Effect of Hira-targeting guide RNA on metabolites of Fh1-knockout mouse kidney cells

Fh1-knockout mouse kidney epithelial cells expressing Cas9 were transduced with a guide RNA against Hira or left with Cas9 alone. HIRA deposits the histone variant H3.3 into chromatin. The study reports that its loss in Fh1-deficient cells increases proliferation and invasion and switches on MYC- and E2F-driven transcriptional and metabolic programs, and that this activation is independent of H3.3 deposition.

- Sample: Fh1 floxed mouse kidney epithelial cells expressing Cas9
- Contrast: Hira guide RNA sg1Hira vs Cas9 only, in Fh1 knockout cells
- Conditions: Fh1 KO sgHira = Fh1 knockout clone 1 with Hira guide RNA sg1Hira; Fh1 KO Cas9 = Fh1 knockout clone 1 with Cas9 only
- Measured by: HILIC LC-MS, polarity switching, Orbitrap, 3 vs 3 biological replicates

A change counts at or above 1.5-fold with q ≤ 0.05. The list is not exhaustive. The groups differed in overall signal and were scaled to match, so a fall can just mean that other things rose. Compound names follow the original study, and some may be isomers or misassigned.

Of 157 compounds compared, 11 were higher and 2 lower in “Fh1 KO sgHira” than in “Fh1 KO Cas9”.

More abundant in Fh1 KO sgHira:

| metabolite | fold change | replicates agreeing | q |
| --- | --- | --- | --- |
| CAR 16:1 | 6.8x | 3/3 | 0.0001 |
| CAR 14:0 | 4.4x | 3/3 | 0.0004 |
| SAICAR | 3.2x | 3/3 | 0.0001 |
| CAR 16:0 | 2.7x | 3/3 | 0.0004 |
| Cysteic acid | 2.3x | 3/3 | 0.001 |
| Adenylosuccinic acid | 1.9x | 3/3 | 0.001 |
| Phosphocreatine | 1.7x | 3/3 | 0.001 |
| UMP | 1.7x | 3/3 | 0.005 |
| Carnitine | 1.6x | 3/3 | 0.0003 |
| CAR 4:0 | 1.6x | 3/3 | 0.0004 |
| Inositol | 1.5x | 3/3 | 0.0004 |

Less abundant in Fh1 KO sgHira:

| metabolite | fold change | replicates agreeing | q |
| --- | --- | --- | --- |
| Ophthalmic acid | 1.7x | 3/3 | 0.002 |
| 4-Hydroxyphenylpyruvic acid | 1.6x | 3/3 | 0.005 |

Long-chain acylcarnitines (CAR 16:1, CAR 14:0, CAR 16:0) are among the largest rises, and the purine-synthesis intermediates SAICAR and adenylosuccinic acid also increase. Only one guide and one Fh1-knockout clone are involved, so off-target or clone-specific effects cannot be excluded.